**WDR26 – Uncharacterized protein, Gallus gallus**

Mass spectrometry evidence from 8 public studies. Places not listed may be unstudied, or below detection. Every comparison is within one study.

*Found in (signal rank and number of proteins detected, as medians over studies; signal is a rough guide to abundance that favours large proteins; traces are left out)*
* liver — no. 1200 of 5300 (1 study)
* bursa of Fabricius (Gallus gallus with Reticuloendotheliosis virus) — no. 1600 of 5600 (1 study)
* embryonic fibroblasts — no. 1200 of 2300 (1 study)
* chondrogenic micromass culture — no. 1900 of 5900 (1 study)
* DT40 cells — no. 2500 of 5100 (2 studies, 2400 to 2500)
* midbrain — no. 2800 of 5800 (1 study)
* brain — no. 3100 of 6300 (1 study)